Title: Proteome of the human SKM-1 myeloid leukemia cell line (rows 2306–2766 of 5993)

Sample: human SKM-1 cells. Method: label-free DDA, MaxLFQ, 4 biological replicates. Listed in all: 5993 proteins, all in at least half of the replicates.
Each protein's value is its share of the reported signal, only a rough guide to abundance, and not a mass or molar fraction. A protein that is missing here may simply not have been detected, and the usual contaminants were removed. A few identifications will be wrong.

- SCFD1 [Q8WVM8] [56 ppm]
- MTOR [P42345] [56 ppm]
- ZC3H4 [Q9UPT8] [56 ppm]
- STAM [Q92783] [56 ppm]
- RHOT2 [Q8IXI1] [55 ppm]
- DOK2 [O60496] [55 ppm]
- IKBKB [O14920] [55 ppm]
- WDHD1 [O75717] [55 ppm]
- FTL [P02792] [55 ppm]
- NUDT2 [P50583] [55 ppm]
- ARMT1 [Q9H993] [55 ppm]
- NEK9 [Q8TD19] [55 ppm]
- MRPS7 [Q9Y2R9] [55 ppm]
- SKAP2 [O75563] [55 ppm]
- MORC3 [Q14149] [55 ppm]
- DNAJC11 [Q9NVH1] [55 ppm]
- NDUFC2/NDUFC2-KCTD14 [O95298] [55 ppm]
- CEBPA [P49715] [55 ppm]
- AARS2 [Q5JTZ9] [55 ppm]
- ABCB10 [Q9NRK6] [55 ppm]
- CCDC12 [Q8WUD4] [55 ppm]
- URB1 [O60287] [55 ppm]
- UBE3A [Q05086] [55 ppm]
- TASOR [Q9UK61] [55 ppm]
- KRI1 [Q8N9T8] [55 ppm]
- MRPL19 [P49406] [55 ppm]
- PPP1R10 [Q96QC0] [55 ppm]
- LIMA1 [Q9UHB6] [54 ppm]
- YTHDC1 [Q96MU7] [54 ppm]
- HCCS [P53701] [54 ppm]
- MPP1 [Q00013] [54 ppm]
- PTDSS1 [P48651] [54 ppm]
- MFAP1 [P55081] [54 ppm]
- SRA1 [Q9HD15] [54 ppm]
- FIP1L1 [Q6UN15] [54 ppm]
- PRPF31 [Q8WWY3] [54 ppm]
- PPM1A [P35813] [54 ppm]
- ARMC8 [Q8IUR7] [54 ppm]
- PPP6C [O00743] [54 ppm]
- INCENP [Q9NQS7] [54 ppm]
- MAP4K4 [O95819] [54 ppm]
- PWP1 [Q13610] [54 ppm]
- CERT1 [Q9Y5P4] [54 ppm]
- RNF114 [Q9Y508] [54 ppm]
- CSNK1A1/CSNK1A1L [P48729] [54 ppm]
- SLC25A12 [O75746] [54 ppm]
- PAPOLA [P51003] [54 ppm]
- HGS [O14964] [54 ppm]
- RMC1 [Q96DM3] [54 ppm]
- ACSS1 [Q9NUB1] [54 ppm]
- TXN2 [Q99757] [53 ppm]
- CASP2 [P42575] [53 ppm]
- BCL2L13 [Q9BXK5] [53 ppm]
- RANBP9 [Q96S59] [53 ppm]
- RABL6 [Q3YEC7] [53 ppm]
- MSTO1 [Q9BUK6] [53 ppm]
- OTULIN [Q96BN8] [53 ppm]
- HSF1 [Q00613] [53 ppm]
- GATAD2B [Q8WXI9] [53 ppm]
- ZC3HC1 [Q86WB0] [53 ppm]
- OCIAD2 [Q56VL3] [53 ppm]
- MRPL14 [Q6P1L8] [53 ppm]
- FTO [Q9C0B1] [53 ppm]
- NCDN [Q9UBB6] [53 ppm]
- MYH14 [Q7Z406] [53 ppm]
- EXOC2 [Q96KP1] [53 ppm]
- DAD1 [P61803] [53 ppm]
- BRAT1 [Q6PJG6] [53 ppm]
- RABGGTA [Q92696] [53 ppm]
- TAPBP [O15533] [53 ppm]
- RAB35 [Q15286] [53 ppm]
- CRNKL1 [Q9BZJ0] [53 ppm]
- SMARCA2 [P51531] [53 ppm]
- WDR46 [O15213] [53 ppm]
- AK6 [Q9Y3D8] [53 ppm]
- GABARAPL2 [P60520] [53 ppm]
- CUL4B [Q13620] [52 ppm]
- ABCF3 [Q9NUQ8] [52 ppm]
- NDRG3 [Q9UGV2] [52 ppm]
- WDR77 [Q9BQA1] [52 ppm]
- CC2D1A [Q6P1N0] [52 ppm]
- STXBP3 [O00186] [52 ppm]
- RSF1 [Q96T23] [52 ppm]
- EDC3 [Q96F86] [52 ppm]
- CMSS1 [Q9BQ75] [52 ppm]
- SPOUT1 [Q5T280] [52 ppm]
- SLBP [Q14493] [52 ppm]
- CPNE2 [Q96FN4] [52 ppm]
- STEAP3 [Q658P3] [52 ppm]
- CYFIP2 [Q96F07] [52 ppm]
- RAD23A [P54725] [52 ppm]
- SUGP2 [Q8IX01] [52 ppm]
- EXOSC7 [Q15024] [52 ppm]
- LARS2 [Q15031] [52 ppm]
- Glutamyl-tRNA(Gln) amidotransferase subunit C, mitochondrial (H0YIV9) [52 ppm]
- ZNF512 [Q96ME7] [52 ppm]
- RALB [P11234] [52 ppm]
- DCAF1 [Q9Y4B6] [52 ppm]
- DOHH [Q9BU89] [52 ppm]
- CCDC86 [Q9H6F5] [52 ppm]
- TUBA8 [Q9NY65] [52 ppm]
- NOL11 [Q9H8H0] [52 ppm]
- EXOSC5 [Q9NQT4] [52 ppm]
- VPS4A [Q9UN37] [52 ppm]
- RNMT [O43148] [52 ppm]
- GNPAT [O15228] [52 ppm]
- PRRC1 [Q96M27] [52 ppm]
- SERPINB6 [P35237] [52 ppm]
- COIL [P38432] [52 ppm]
- SPR [P35270] [52 ppm]
- CUL5 [Q93034] [52 ppm]
- MOV10 [Q9HCE1] [51 ppm]
- AAMP [Q13685] [51 ppm]
- EXOC5 [O00471] [51 ppm]
- ZNF598 [Q86UK7] [51 ppm]
- TBC1D10B [Q4KMP7] [51 ppm]
- GID8 [Q9NWU2] [51 ppm]
- NCAPD3 [P42695] [51 ppm]
- SRSF4 [Q08170] [51 ppm]
- DBR1 [Q9UK59] [51 ppm]
- MRPS31 [Q92665] [51 ppm]
- TRIM4 [Q9C037] [51 ppm]
- PUM1 [Q14671] [51 ppm]
- SLC25A11 [Q02978] [51 ppm]
- RNPS1 [Q15287] [51 ppm]
- NFXL1 [Q6ZNB6] [51 ppm]
- PFDN4 [Q9NQP4] [51 ppm]
- MRPL39 [Q9NYK5] [51 ppm]
- RPS27L [Q71UM5] [51 ppm]
- COPS6 [Q7L5N1] [51 ppm]
- PPM1F [P49593] [51 ppm]
- PLEKHO2 [Q8TD55] [51 ppm]
- EXOC3 [O60645] [51 ppm]
- PPCS [Q9HAB8] [51 ppm]
- LRRC8D [Q7L1W4] [51 ppm]
- UQCR10 [Q9UDW1] [51 ppm]
- PIGT [Q969N2] [51 ppm]
- DNAJC10 [Q8IXB1] [51 ppm]
- HACD3 [Q9P035] [51 ppm]
- SEC61B [P60468] [51 ppm]
- ITGA5 [P08648] [51 ppm]
- POLR1C [O15160] [51 ppm]
- NDUFA6 [P56556] [51 ppm]
- LTV1 [Q96GA3] [51 ppm]
- SYTL1 [Q8IYJ3] [50 ppm]
- MRRF [Q96E11] [50 ppm]
- CHD2 [O14647] [50 ppm]
- SEH1L [Q96EE3] [50 ppm]
- PBRM1 [Q86U86] [50 ppm]
- CWC15 [Q9P013] [50 ppm]
- STX4 [Q12846] [50 ppm]
- POLR2E [P19388] [50 ppm]
- CTSA [P10619] [50 ppm]
- DNAJC5 [Q9H3Z4] [50 ppm]
- GOLGA2 [Q08379] [50 ppm]
- MRPL57 [Q9BQC6] [50 ppm]
- TMA16 [Q96EY4] [50 ppm]
- CREG1 [O75629] [50 ppm]
- BPTF [Q12830] [50 ppm]
- CUL2 [Q13617] [50 ppm]
- NFATC2 [Q13469] [50 ppm]
- DIMT1 [Q9UNQ2] [50 ppm]
- LSM2 [Q9Y333] [50 ppm]
- YME1L1 [Q96TA2] [50 ppm]
- NDUFB9 [Q9Y6M9] [50 ppm]
- TIMM9 [Q9Y5J7] [50 ppm]
- ASPSCR1 [Q9BZE9] [50 ppm]
- SYAP1 [Q96A49] [50 ppm]
- PRPF38B [Q5VTL8] [50 ppm]
- NTPCR [Q9BSD7] [50 ppm]
- NECTIN1 [Q15223] [49 ppm]
- NEMF [O60524] [49 ppm]
- KLHL6 [Q8WZ60] [49 ppm]
- NDUFB6 [O95139] [49 ppm]
- COX20 [Q5RI15] [49 ppm]
- CHCHD4 [Q8N4Q1] [49 ppm]
- UBE2Q1 [Q7Z7E8] [49 ppm]
- DSG2 [Q14126] [49 ppm]
- AAAS [Q9NRG9] [49 ppm]
- ARHGEF18 [Q6ZSZ5] [49 ppm]
- TOM1 [O60784] [49 ppm]
- ENG [P17813] [49 ppm]
- MIA2 [Q96PC5] [49 ppm]
- GATD1 [Q8NB37] [49 ppm]
- MYO9B [Q13459] [49 ppm]
- XPO4 [Q9C0E2] [49 ppm]
- MRPL43 [Q8N983] [49 ppm]
- CNN3 [Q15417] [49 ppm]
- MRPL53 [Q96EL3] [49 ppm]
- TSG101 [Q99816] [49 ppm]
- TOR1AIP2 [Q8NFQ8] [49 ppm]
- GTF2B [Q00403] [49 ppm]
- ZNF143 [P52747] [49 ppm]
- SEC62 [Q99442] [49 ppm]
- ELP1 [O95163] [49 ppm]
- GABPA [Q06546] [49 ppm]
- ITSN2 [Q9NZM3] [49 ppm]
- HEATR3 [Q7Z4Q2] [49 ppm]
- NVL [O15381] [48 ppm]
- TMSB15A/TMSB15B [P0CG34] [48 ppm]
- FES [P07332] [48 ppm]
- TOMM22 [Q9NS69] [48 ppm]
- SQSTM1 [Q13501] [48 ppm]
- TXNDC9 [O14530] [48 ppm]
- KHDRBS3 [O75525] [48 ppm]
- NUP58 [Q9BVL2] [48 ppm]
- HDHD2 [Q9H0R4] [48 ppm]
- APLP2 [Q06481] [48 ppm]
- PRKCA [P17252] [48 ppm]
- GOLGA3 [Q08378] [48 ppm]
- INTS13 [Q9NVM9] [48 ppm]
- STAU2 [Q9NUL3] [48 ppm]
- UBE4B [O95155] [48 ppm]
- NSDHL [Q15738] [48 ppm]
- GNAI3 [P08754] [48 ppm]
- LSM12 [Q3MHD2] [48 ppm]
- DRG2 [P55039] [48 ppm]
- GALE [Q14376] [48 ppm]
- CLPP [Q16740] [48 ppm]
- GNL1 [P36915] [48 ppm]
- LAMTOR3 [Q9UHA4] [48 ppm]
- PAK1IP1 [Q9NWT1] [48 ppm]
- PPP4R2 [Q9NY27] [48 ppm]
- SPTLC1 [O15269] [48 ppm]
- BTAF1 [O14981] [48 ppm]
- SHMT1 [P34896] [48 ppm]
- RER1 [O15258] [47 ppm]
- ACAP2 [Q15057] [47 ppm]
- FOCAD [Q5VW36] [47 ppm]
- NRBP1 [Q9UHY1] [47 ppm]
- WASHC5 [Q12768] [47 ppm]
- TMEM97 [Q5BJF2] [47 ppm]
- RGS10 [O43665] [47 ppm]
- PPIL4 [Q8WUA2] [47 ppm]
- GTF3C5 [Q9Y5Q8] [47 ppm]
- TEX10 [Q9NXF1] [47 ppm]
- LARP4B [Q92615] [47 ppm]
- MRPS25 [P82663] [47 ppm]
- DIS3L2 [Q8IYB7] [47 ppm]
- NUP88 [Q99567] [47 ppm]
- IWS1 [Q96ST2] [47 ppm]
- SMARCB1 [Q12824] [47 ppm]
- NDUFV2 [P19404] [47 ppm]
- HMG20A [Q9NP66] [47 ppm]
- SMAP2 [Q8WU79] [47 ppm]
- ARF5 [P84085] [47 ppm]
- AIF1 [P55008] [47 ppm]
- SETD3 [Q86TU7] [47 ppm]
- DDX52 [Q9Y2R4] [47 ppm]
- MCU [Q8NE86] [47 ppm]
- PPFIA1 [Q13136] [47 ppm]
- GMPPB [Q9Y5P6] [47 ppm]
- NADK2 [Q4G0N4] [47 ppm]
- MRPL50 [Q8N5N7] [47 ppm]
- SUPV3L1 [Q8IYB8] [46 ppm]
- QDPR [P09417] [46 ppm]
- SCAF4 [O95104] [46 ppm]
- NUDCD3 [Q8IVD9] [46 ppm]
- ARRB2 [P32121] [46 ppm]
- TMED2 [Q15363] [46 ppm]
- HIRIP3 [Q9BW71] [46 ppm]
- UBAP2 [Q5T6F2] [46 ppm]
- CTSS [P25774] [46 ppm]
- SURF6 [O75683] [46 ppm]
- POFUT1 [Q9H488] [46 ppm]
- SKIC2 [Q15477] [46 ppm]
- UTP25 [Q68CQ4] [46 ppm]
- NAPG [Q99747] [46 ppm]
- CWF19L1 [Q69YN2] [46 ppm]
- PEX14 [O75381] [46 ppm]
- AFG2A [Q8NB90] [46 ppm]
- POGZ [Q7Z3K3] [46 ppm]
- KPNA6 [O60684] [46 ppm]
- PCID2 [Q5JVF3] [46 ppm]
- NIPSNAP1 [Q9BPW8] [46 ppm]
- CADM1 [Q9BY67] [46 ppm]
- FECH [P22830] [46 ppm]
- VPS11 [Q9H270] [46 ppm]
- MYG1 [Q9HB07] [46 ppm]
- HERC2 [O95714] [46 ppm]
- TRIM33 [Q9UPN9] [46 ppm]
- GNA13 [Q14344] [46 ppm]
- MRPS30 [Q9NP92] [46 ppm]
- PRXL2A [Q9BRX8] [46 ppm]
- PEX11B [O96011] [46 ppm]
- ATP5PF [P18859] [45 ppm]
- ARHGAP25 [P42331] [45 ppm]
- MRPL17 [Q9NRX2] [45 ppm]
- ALKBH5 [Q6P6C2] [45 ppm]
- SPI1 [P17947] [45 ppm]
- UBE2S [Q16763] [45 ppm]
- MMUT [P22033] [45 ppm]
- WIZ [O95785] [45 ppm]
- FAM3C [Q92520] [45 ppm]
- PRIM2 [P49643] [45 ppm]
- GSK3B [P49841] [45 ppm]
- CYB5R1 [Q9UHQ9] [45 ppm]
- MORC2 [Q9Y6X9] [45 ppm]
- MAGT1 [Q9H0U3] [45 ppm]
- CARS2 [Q9HA77] [45 ppm]
- MCTS1 [Q9ULC4] [45 ppm]
- XPO6 [Q96QU8] [45 ppm]
- GMIP [Q9P107] [45 ppm]
- SUMO3 [P55854] [45 ppm]
- PLCG1 [P19174] [45 ppm]
- KMT2D [O14686] [45 ppm]
- GTF3C2 [Q8WUA4] [45 ppm]
- CSTF2 [P33240] [45 ppm]
- ILVBL [A1L0T0] [45 ppm]
- EIF2B2 [P49770] [45 ppm]
- PI4KA [P42356] [45 ppm]
- SBDS [Q9Y3A5] [45 ppm]
- ABHD12 [Q8N2K0] [45 ppm]
- TAOK3 [Q9H2K8] [45 ppm]
- DHX8 [Q14562] [45 ppm]
- CCNA2 [P20248] [45 ppm]
- PHPT1 [Q9NRX4] [45 ppm]
- ATP6V0A2 [Q9Y487] [45 ppm]
- RCOR1 [Q9UKL0] [45 ppm]
- MRPL47 [Q9HD33] [45 ppm]
- TRA2A [Q13595] [45 ppm]
- INTS4 [Q96HW7] [45 ppm]
- RRP8 [O43159] [45 ppm]
- WDR33 [Q9C0J8] [45 ppm]
- POLA1 [P09884] [45 ppm]
- CCDC88A [Q3V6T2] [45 ppm]
- MRPL49 [Q13405] [45 ppm]
- CYBA [P13498] [45 ppm]
- GTF2E2 [P29084] [45 ppm]
- S100A12 [P80511] [44 ppm]
- GBA1 [P04062] [44 ppm]
- ACOX1 [Q15067] [44 ppm]
- UFD1 [Q92890] [44 ppm]
- LYPLAL1 [Q5VWZ2] [44 ppm]
- MIPEP [Q99797] [44 ppm]
- CARD9 [Q9H257] [44 ppm]
- VPS36 [Q86VN1] [44 ppm]
- RUNX1 [Q01196] [44 ppm]
- GHDC [Q8N2G8] [44 ppm]
- NOL10 [Q9BSC4] [44 ppm]
- DERA [Q9Y315] [44 ppm]
- NOSIP [Q9Y314] [44 ppm]
- ARHGAP9 [Q9BRR9] [44 ppm]
- USP48 [Q86UV5] [44 ppm]
- NUP37 [Q8NFH4] [44 ppm]
- FCER1G [P30273] [44 ppm]
- HVCN1 [Q96D96] [44 ppm]
- SPG21 [Q9NZD8] [44 ppm]
- HCK [P08631] [44 ppm]
- PC [P11498] [44 ppm]
- TIA1 [P31483] [44 ppm]
- PGRMC2 [O15173] [44 ppm]
- MTARC1 [Q5VT66] [44 ppm]
- PAAF1 [Q9BRP4] [44 ppm]
- EIF2B4 [Q9UI10] [44 ppm]
- FNBP1 [Q96RU3] [43 ppm]
- ISG15 [P05161] [43 ppm]
- CAST [P20810] [43 ppm]
- PEF1 [Q9UBV8] [43 ppm]
- PRIM1 [P49642] [43 ppm]
- SEL1L [Q9UBV2] [43 ppm]
- RBM12B [Q8IXT5] [43 ppm]
- METAP2 [P50579] [43 ppm]
- SYNE1 [Q8NF91] [43 ppm]
- EIF2D [P41214] [43 ppm]
- SEC24B [O95487] [43 ppm]
- F11R [Q9Y624] [43 ppm]
- PRPF38A [Q8NAV1] [43 ppm]
- USP19 [O94966] [43 ppm]
- AATF [Q9NY61] [43 ppm]
- PPP1R14B [Q96C90] [43 ppm]
- MARK2 [Q7KZI7] [43 ppm]
- GPKOW [Q92917] [43 ppm]
- TSFM [P43897] [43 ppm]
- TRMT6 [Q9UJA5] [43 ppm]
- FBP1 [P09467] [43 ppm]
- CASP8 [Q14790] [43 ppm]
- CLEC11A [Q9Y240] [43 ppm]
- PRMT3 [O60678] [43 ppm]
- MPG [P29372] [43 ppm]
- RASSF2 [P50749] [43 ppm]
- RAB21 [Q9UL25] [43 ppm]
- PHIP [Q8WWQ0] [43 ppm]
- MRPL3 [P09001] [43 ppm]
- KIF13B [Q9NQT8] [43 ppm]
- PLAUR [Q03405] [42 ppm]
- SLC7A5 [Q01650] [42 ppm]
- DENR [O43583] [42 ppm]
- ABCB7 [O75027] [42 ppm]
- AKAP9 [Q99996] [42 ppm]
- TRMT2A [Q8IZ69] [42 ppm]
- PBDC1 [Q9BVG4] [42 ppm]
- DDX54 [Q8TDD1] [42 ppm]
- POLA2 [Q14181] [42 ppm]
- XRCC1 [P18887] [42 ppm]
- LRRFIP2 [Q9Y608] [42 ppm]
- DCAF7 [P61962] [42 ppm]
- SUZ12 [Q15022] [42 ppm]
- IL16 [Q14005] [42 ppm]
- SH3GLB2 [Q9NR46] [42 ppm]
- KIF14 [Q15058] [42 ppm]
- MAP7D3 [Q8IWC1] [42 ppm]
- MARCKS [P29966] [42 ppm]
- ATM [Q13315] [42 ppm]
- NDUFB11 [Q9NX14] [42 ppm]
- ATP6V1F [Q16864] [42 ppm]
- MRPL11 [Q9Y3B7] [42 ppm]
- PPP4R3A [Q6IN85] [42 ppm]
- SLC43A3 [Q8NBI5] [42 ppm]
- FBXO6 [Q9NRD1] [42 ppm]
- RPP30 [P78346] [42 ppm]
- MRPL9 [Q9BYD2] [42 ppm]
- PIK3R4 [Q99570] [42 ppm]
- MRPS16 [Q9Y3D3] [42 ppm]
- THUMPD3 [Q9BV44] [41 ppm]
- RNASET2 [O00584] [41 ppm]
- NUP35 [Q8NFH5] [41 ppm]
- TERF2 [Q15554] [41 ppm]
- VPS16 [Q9H269] [41 ppm]
- CDC42BPA [Q5VT25] [41 ppm]
- CAMK2D [Q13557] [41 ppm]
- CYB5A [P00167] [41 ppm]
- RPE [Q96AT9] [41 ppm]
- MRPL45 [Q9BRJ2] [41 ppm]
- DUS3L [Q96G46] [41 ppm]
- WASF2 [Q9Y6W5] [41 ppm]
- SEC24A [O95486] [41 ppm]
- ATP6V0A1 [Q93050] [41 ppm]
- STX3 [Q13277] [41 ppm]
- ZNF451 [Q9Y4E5] [41 ppm]
- LPXN [O60711] [41 ppm]
- LEO1 [Q8WVC0] [41 ppm]
- FCGR1A/FCGR1BP [P12314] [41 ppm]
- SMAD3 [P84022] [41 ppm]
- DSTN [P60981] [41 ppm]
- BRD2 [P25440] [41 ppm]
- CDC123 [O75794] [41 ppm]
- GSDMD [P57764] [41 ppm]
- EXOC7 [Q9UPT5] [41 ppm]
- SNCA [P37840] [41 ppm]
- SNX17 [Q15036] [41 ppm]
- ABRAXAS2 [Q15018] [41 ppm]
- MEF2D [Q14814] [41 ppm]
- QRICH1 [Q2TAL8] [40 ppm]
- HDDC2 [Q7Z4H3] [40 ppm]
- TXNRD2 [Q9NNW7] [40 ppm]
- PYCR3 [Q53H96] [40 ppm]
- ANAPC1 [Q9H1A4] [40 ppm]
- CKS1B [P61024] [40 ppm]
- NARS2 [Q96I59] [40 ppm]
- ARMC1 [Q9NVT9] [40 ppm]
- CFDP1 [Q9UEE9] [40 ppm]
- SYNGR2 [O43760] [40 ppm]
- EFL1 [Q7Z2Z2] [40 ppm]
- THEMIS2 [Q5TEJ8] [40 ppm]
- PELO [Q9BRX2] [40 ppm]
- DOP1B [Q9Y3R5] [40 ppm]
- RABGAP1 [Q9Y3P9] [40 ppm]
- CNOT9 [Q92600] [40 ppm]
- NUDT1 [P36639] [40 ppm]
- DDX41 [Q9UJV9] [40 ppm]